## EEF1A1 – Elongation factor 1-alpha 1 in Homo sapiens [P68104] (entries 1 to 273 of 819)

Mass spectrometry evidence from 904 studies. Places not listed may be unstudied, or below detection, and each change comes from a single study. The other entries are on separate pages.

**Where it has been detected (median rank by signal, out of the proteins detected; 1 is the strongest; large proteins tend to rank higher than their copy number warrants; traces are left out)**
lymphoma cell lines: #2 of 9100 (1 study)
GAMG cells: #2 of 6600 (1 study)
D283 Med cells: #3 of 9600 (1 study)
PSN1 cells: #3 of 8900 (1 study)
monocyte-derived mature dendritic cells (Homo sapiens with Human alphaherpesvirus 1): #2 of 3900 (1 study)
monocyte-derived mature dendritic cells: #2 of 3900 (1 study)
mature monocyte-derived dendritic cells (Homo sapiens with human herpesvirus 2): #2 of 3800 (1 study)
mature monocyte-derived dendritic cells: #2 of 3800 (1 study)
mature monocyte-derived dendritic cells (Homo sapiens with human herpesvirus 1): #2 of 3800 (1 study)
BxPC-3 cells: #2 of 3300 (3 studies, 2 to 18)
SW480 cells: #3 of 6900 (5 studies, 2 to 8)
Patu-T cells: #2 of 2800 (1 study)
PANC-1 cells: #3 of 5900 (6 studies, 1 to 17)
DAOY cells: #3 of 5900 (2 studies, 2 to 4)
trophectoderm-like cells: #4 of 8600 (1 study)
Ishikawa cells: #4 of 6800 (1 study)
umbilical vein endothelial cells: #4 of 5900 (3 studies, 1 to 6)
DKFZ-BT66 cells: #4 of 5700 (1 study)
DKFZ-BT40 cells: #4 of 5600 (1 study)
HEL cells: #4 of 5500 (1 study)
COR-L24 cells: #5 of 8500 (1 study)
TT cells: #5 of 8100 (1 study)
AC16 cells: #4 of 6500 (2 studies, 4 to 5)
KM12C cells: #5 of 6800 (1 study)
SW620 cells: #5 of 6500 (5 studies, 2 to 27)
monocyte-derived mature dendritic cells (Homo sapiens with Human alphaherpesvirus 2): #4 of 3900 (1 study)
SW1463 cells: #6 of 8600 (1 study)
Huh1 cells: #5 of 5900 (2 studies)
urothelial cells: #6 of 7500 (1 study)
NCI-H2030 cells: #5 of 5000 (1 study)
brain microvascular endothelial cells: #5 of 4900 (5 studies, 4 to 6)
glioma stem cells: #6 of 6800 (2 studies, 5 to 7)
KM12 cells: #6 of 6700 (1 study)
OECM-1 cells: #6 of 6700 (1 study)
ovarian tumor: #7 of 8900 (1 study)
Ramos cells: #5 of 4500 (3 studies, 4 to 7)
IMR-90 cells: #7 of 8500 (1 study)
colon cancer cells: #6 of 6100 (1 study)
A2780 cells: #6 of 6100 (4 studies, 3 to 20)
HT-29 cells: #7 of 8300 (4 studies, 4 to 44)
LP-1 cells: #7 of 8100 (1 study)
OPM-2 cells: #7 of 8100 (1 study)
K562 cells: #6 of 5800 (17 studies, middle half 4 to 13)
tumor pericytes: #6 of 5600 (1 study)
iPSC-derived astrocytes (Homo sapiens with JC polyomavirus): #7 of 7600 (1 study)
urothelial cells (Homo sapiens with BK polyomavirus): #7 of 7500 (1 study)
MFM223 and MDA-MB-231 cells: #7 of 6900 (1 study)
iPSC-derived podocytes: #5 of 3400 (1 study)
LUHMES cells: #6 of 4700 (2 studies, 4 to 8)
JSQ-3 cells: #5 of 3300 (1 study)
OVCAR-8 cells: #7 of 6000 (1 study)
Huh7 xenograft tumor (Homo sapiens with Mus musculus): #6 of 4400 (1 study)
lymphoblastoid cells: #6 of 3600 (2 studies, 4 to 7)
cholangiocytes: #8 of 7500 (1 study)
dermal fibroblasts: #7 of 5700 (5 studies, 4 to 360)
RKO cells: #7 of 5600 (4 studies, 1 to 18)
OV81.2 cells: #8 of 7200 (1 study)
DLD-1 cells: #6 of 3800 (5 studies, 4 to 1500)
KM12SM cells: #8 of 6700 (1 study)
HCT116 cells: #8 of 6700 (13 studies, middle half 6 to 15)
H1299 cells: #8 of 5700 (2 studies, 5 to 10)
iPSC-derived cardiomyocytes: #8 of 6400 (4 studies, 4 to 15)
MDA-MB-231 cells: #7 of 4700 (21 studies, middle half 5 to 16)
HCCLM3 cells: #8 of 5800 (1 study)
hESC-derived organoids: #9 of 7200 (1 study)
H1688 cells: #5 of 2200 (1 study)
HepG2 cells: #9 of 7000 (14 studies, middle half 5 to 23)
iPSC-derived macrophages: #8 of 5300 (3 studies, 7 to 41)
MV4-11 cells: #9 of 6600 (2 studies, 4 to 14)
22Rv1 cells: #6 of 2800 (3 studies, 3 to 20)
colorectal adenoma: #9 of 6300 (2 studies, 4 to 14)
meibomian gland carcinoma cells: #7 of 3800 (1 study)
pheochromocytoma cells: #7 of 3600 (1 study)
1BR3-hTERT cells: #10 of 7400 (1 study)
HFFF2 cells (Homo sapiens with Human betaherpesvirus 5): #10 of 6800 (1 study)
BT12 cells: #6 of 2400 (1 study)
AGS cells: #9 of 5300 (3 studies, 4 to 10)
RPMI 8226 cells: #5 of 1600 (1 study)
OVSAHO cells: #9 of 5000 (1 study)
olfactory neuroepithelial cells: #7 of 2900 (1 study)
LN-229 cells: #7 of 2900 (1 study)
HaCaT cells: #6 of 2100 (3 studies, 3 to 180)
induced pluripotent stem cells: #12 of 7500 (10 studies, middle half 3 to 51)
HEK293T cells: #10 of 5600 (23 studies, middle half 4 to 24)
Ewing sarcoma xenograft tumors (Homo sapiens with Mus musculus): #10 of 5600 (1 study)
colon goblet cells: #11 of 6800 (1 study)
MEL202 R625G-DEG cells: #12 of 7900 (1 study)
RD cells (Homo sapiens with Enterovirus A71): #7 of 2600 (1 study)
KBM-7 cells: #12 of 7500 (1 study)
HEK293 cells: #9 of 4200 (17 studies, middle half 8 to 39)
cultured adipocytes: #11 of 6000 (1 study)
HPAF-II cells: #10 of 4900 (1 study)
metastatic pancreatic ductal adenocarcinoma tumor: #12 of 7000 (1 study)
AML cells: #10 of 5200 (2 studies, 10 to 11)
CHME3 cells: #9 of 3800 (1 study)
MDA-MB-468 cells: #12 of 6200 (2 studies, 11 to 12)
MIA PaCa-2 cells: #10 of 5000 (6 studies, 5 to 72)
293T cells: #13 of 7600 (1 study)
acute myeloid leukemia cells: #10 of 4300 (1 study)
CaOV3 cells: #11 of 5000 (1 study)
MDA-MB-435 cells: #7 of 2000 (1 study)
NCI-H1650 cells: #9 of 3300 (1 study)
SCC61 cells: #9 of 3300 (1 study)
NT2-D1 cells: #11 of 4800 (1 study)
dermal microvascular endothelial cells: #13 of 6700 (2 studies, 3 to 23)
pluripotent stem cells: #12 of 5600 (1 study)
BJ fibroblasts: #8 of 2500 (1 study)
293T cells (Homo sapiens with Severe acute respiratory syndrome coronavirus 2): #14 of 7600 (1 study)
WM-266-4 cells: #8 of 2500 (1 study)
Jurkat cells: #12 of 5300 (10 studies, middle half 7 to 25)
T cells: #11 of 4400 (3 studies, 1 to 12)
GSC456 glioblastoma stem cells: #14 of 7000 (1 study)
telencephalic organoids: #13 of 5900 (1 study)
bladder cancer cell lines: #12 of 4900 (1 study)
embryo: #6 of 1200 (1 study)
small airway: #9 of 2600 (1 study)
MRC-5 cells (Homo sapiens with Simian adenovirus Y25 with Severe acute respiratory syndrome coronavirus 2): #14 of 5900 (1 study)
MRC-5 cells: #14 of 5900 (1 study)
MOLT-4 cells: #13 of 5000 (1 study)
pancreas: #11 of 3600 (4 studies, 5 to 21)
BJ-5ta cells: #15 of 6400 (1 study)
MDA-MB-231-LM2 cells: #14 of 5600 (1 study)
C-33 A cells: #7 of 1400 (1 study)
transplanted colon organoids: #13 of 4700 (1 study)
astrocytes: #12 of 4000 (3 studies, 9 to 110)
colon organoids: #11 of 3300 (3 studies, 9 to 14)
SQ20B cells: #11 of 3200 (1 study)
LS174T cells: #15 of 6000 (1 study)
UM-UC-3 cells: #12 of 4100 (2 studies, 3 to 22)
iPSC-derived microglia: #16 of 6700 (2 studies, 10 to 22)
renal proximal tubular epithelial cells (Homo sapiens with BK polyomavirus): #17 of 7500 (1 study)
fibroblasts (Homo sapiens with human cytomegalovirus): #16 of 6600 (1 study)
NIH:OVCAR-3 cells: #14 of 4900 (1 study)
VCaP cells: #17 of 7100 (1 study)
leukemic stem/progenitor cells: #18 of 7800 (1 study)
endometrium: #13 of 4000 (1 study)
renal proximal tubular epithelial cells: #18 of 7500 (1 study)
differentiated neural progenitor cells: #16 of 5900 (1 study)
luminal progenitor cells: #16 of 5800 (1 study)
HT-1080 cells: #20 of 8500 (2 studies, 12 to 27)
Caki-1 cells: #10 of 2200 (1 study)
RPE1 cells: #10 of 2200 (4 studies, 4 to 15)
placenta barrier model: #18 of 7000 (1 study)
BT-474 cells: #16 of 5800 (4 studies, 2 to 150)
HGEK-16 gingival keratinocytes: #12 of 3100 (1 study)
iPSC-derived neurons: #18 of 6900 (3 studies, 7 to 450)
primary hepatocytes: #16 of 5400 (2 studies, 12 to 20)
SUM159PT cells: #18 of 6400 (2 studies, 11 to 24)
A549 cells (Homo sapiens with Simian adenovirus Y25 with Severe acute respiratory syndrome coronavirus 2): #18 of 6400 (1 study)
A549 cells (Homo sapiens with Human adenovirus C serotype 5): #17 of 5600 (1 study)
HSC-6 cells: #13 of 3200 (1 study)
maternal-fetal contact region: #8 of 1200 (1 study)
SK-MEL-28 cells: #13 of 3100 (1 study)
HFFF2 cells: #19 of 6700 (1 study)
Huh7 cells: #20 of 7200 (9 studies, middle half 11 to 63)
lung tumor: #18 of 5700 (4 studies, 9 to 26)
MCF10A cells: #18 of 6000 (8 studies, middle half 6 to 30)
peripheral blood leukemia cells: #18 of 5600 (1 study)
HK-2 cells: #16 of 4600 (2 studies, 15 to 18)
colorectal tumor: #19 of 6100 (3 studies, 14 to 110)
RERF-LC-KJ cells: #14 of 3300 (1 study)
double-positive cells: #19 of 5800 (1 study)
BE(2)-C cells: #18 of 5400 (2 studies, 8 to 29)
oral squamous cell carcinoma: #17 of 4600 (1 study)
A549 cells: #20 of 6300 (17 studies, middle half 7 to 49)
JHOC-5 cells: #18 of 5100 (1 study)
OVCAR-3 cells: #24 of 8700 (2 studies, 3 to 44)
KURAMOCHI cells: #18 of 5100 (1 study)
tumor: #20 of 6200 (1 study)
HMC3 cells: #23 of 8200 (1 study)
brainstem organoids: #14 of 3000 (1 study)
fibroblasts: #22 of 7000 (4 studies, 6 to 3500)
Mast97 cells: #24 of 8700 (1 study)
low-grade serous ovarian carcinoma cell lines: #19 of 5500 (1 study)
C-28/I2 cells: #16 of 3800 (1 study)
ES-2 cells: #18 of 4800 (1 study)
myotubes: #18 of 4800 (1 study)
HGEK-16 gingival keratinocytes (Homo sapiens with Aggregatibacter aphrophilus with Aggregatibacter actinomycetemcomitans): #15 of 3300 (1 study)
SNU-C5 cells (Homo sapiens with Escherichia coli): #25 of 9100 (1 study)
SUIT-2.028 cells: #11 of 1700 (1 study)
cultured breast cell line: #22 of 6900 (1 study)
IGROV1 cells: #19 of 5200 (1 study)
HUVEC: #21 of 6000 (3 studies, 4 to 40)
THP-1 cells: #20 of 5200 (6 studies, 4 to 3900)
SH-SY5Y cells: #23 of 7100 (11 studies, middle half 12 to 38)
neural progenitor cells: #21 of 5700 (3 studies, 5 to 210)
HGEK-16 gingival keratinocytes (Homo sapiens with Aggregatibacter actinomycetemcomitans): #16 of 3300 (1 study)
iPSC-derived endothelial cells: #23 of 6700 (1 study)
SU.86.86 cells: #25 of 7900 (1 study)
neuroblastoma cells: #8 of 800 (1 study)
OCI-AML3 cells: #19 of 4300 (1 study)
MOLM-13 cells: #24 of 6600 (2 studies, 5 to 42)
monocyte-derived macrophages: #19 of 4300 (5 studies, 6 to 41)
kidney organoids: #18 of 3800 (2 studies, 16 to 20)
SNU-C5 cells: #26 of 8000 (1 study)
T2 cells: #20 of 4700 (1 study)
THP-1 macrophages: #21 of 5100 (4 studies, 4 to 57)
iPS cells: #17 of 3400 (5 studies, 2 to 43)
3D bone model: #17 of 3300 (1 study)
iPSC-derived astrocytes: #24 of 6900 (2 studies, 23 to 26)
mobilized peripheral blood CD34+ cells: #27 of 8300 (1 study)
KYSE-270 cells: #27 of 8300 (1 study)
OCI-AML2 cells: #20 of 4400 (1 study)
cardiac fibroblasts: #19 of 3900 (1 study)
SeAx cells: #18 of 3500 (1 study)
glioblastoma stem cells: #18 of 3400 (1 study)
pancreatic neuroendocrine neoplasm: #26 of 7000 (1 study)
HGEK-16 gingival keratinocytes (Homo sapiens with Aggregatibacter aphrophilus): #18 of 3300 (1 study)
Capan-2 cells: #22 of 4900 (1 study)
ventricular zone: #16 of 2600 (1 study)
bone marrow plasma cells: #20 of 3900 (1 study)
Kasumi-1 cells: #21 of 4300 (2 studies)
kidney tubular epithelial cells: #31 of 9200 (1 study)
esophagus: #22 of 4600 (4 studies, 10 to 56)
MCF-7 cells: #23 of 5000 (17 studies, middle half 12 to 80)
colorectal cancer organoids: #26 of 6200 (3 studies, 18 to 30)
prostate tumor orthograft (Homo sapiens with Mus musculus): #18 of 3000 (1 study)
ovarian carcinoma: #22 of 4400 (1 study)
brain organoids (Homo sapiens with Oropouche virus): #24 of 5200 (1 study)
colon mucosa: #19 of 3300 (3 studies, 13 to 21)
A549 cells (Homo sapiens with Influenza A virus): #27 of 6600 (2 studies, 14 to 40)
hTERT RPE-1 cells: #30 of 7800 (2 studies, 26 to 33)
NLF cells: #20 of 3600 (1 study)
tumor-associated macrophages: #23 of 4700 (2 studies, 10 to 36)
coronary artery smooth muscle cells: #22 of 4000 (1 study)
SW480 and SW620 cells: #21 of 3700 (1 study)
HEK293 Flp-In cells: #32 of 8400 (1 study)
MAST109 cells: #33 of 8700 (1 study)
U2OS cells: #29 of 6700 (7 studies, 5 to 110)
ARPE-19 cells: #29 of 6600 (2 studies, 14 to 44)
melanoma: #31 of 7300 (3 studies, 12 to 82)
A375 cells: #28 of 5900 (6 studies, 7 to 750)
SEM cells: #33 of 8100 (1 study)
OMM2.3 cells: #21 of 3300 (1 study)
kidney cortex: #29 of 6200 (1 study)
HL-60 cells: #20 of 2800 (2 studies, 9 to 30)
A375R cells: #28 of 5600 (1 study)
LM2 cells: #32 of 7400 (1 study)
endothelial colony forming cells: #34 of 8300 (1 study)
Burkitt lymphoma tumor: #26 of 4900 (1 study)
Huh7 cells (Homo sapiens with SARS coronavirus): #30 of 6500 (1 study)
KCNR cells: #35 of 8700 (1 study)
Huh7 cells (Homo sapiens with Severe acute respiratory syndrome coronavirus 2): #33 of 7600 (1 study)
tumor interstitial fluid: #18 of 2200 (1 study)
exocrine pancreas parenchyma: #19 of 2500 (1 study)
SCC-25 cells: #22 of 3300 (1 study)
HMy2.C1R cells: #34 of 7700 (1 study)
fibroblasts (Homo sapiens with Murine respirovirus): #34 of 7300 (1 study)
endometrial organoids: #13 of 1100 (1 study)
lymph node: #18 of 2000 (1 study)
macrophages: #25 of 3900 (1 study)
HEK293T cells (Homo sapiens with Human immunodeficiency virus 2): #12 of 890 (1 study)
Calu-3 cells (Homo sapiens with Severe acute respiratory syndrome coronavirus 2): #35 of 7400 (3 studies, 15 to 2500)
EA.hy926 cells: #37 of 7900 (2 studies, 5 to 69)
PC-3 cells: #27 of 3900 (6 studies, 2 to 780)
neurons: #33 of 5800 (1 study)
epithelium overlying fibroblastic foci: #22 of 2500 (1 study)
head and neck squamous cell carcinoma tumor: #43 of 9200 (1 study)
HPNE cells: #23 of 2600 (2 studies, 5 to 41)
ABC-1 cells: #26 of 3300 (1 study)
colon: #30 of 4400 (6 studies, 19 to 98)
Caco-2 cells: #34 of 5700 (4 studies, 3 to 2200)
H292 cells: #19 of 1700 (1 study)
U937 cells: #38 of 6400 (3 studies, 31 to 47)
CHLA-266 cells: #25 of 2700 (1 study)
osteosarcoma cells: #41 of 7100 (1 study)
HepaRG cells: #23 of 2200 (1 study)
midbrain organoids: #39 of 6300 (1 study)
organotypic epidermis: #41 of 6700 (1 study)
honeycomb cyst airway: #30 of 3500 (1 study)
HFFF-TERT fibroblasts (Homo sapiens with Human betaherpesvirus 5): #44 of 7000 (2 studies, 35 to 52)
BeWo b30 cells: #33 of 4000 (1 study)
Caco-2 cells (Homo sapiens with Severe acute respiratory syndrome coronavirus 2): #38 of 5200 (3 studies, 26 to 2400)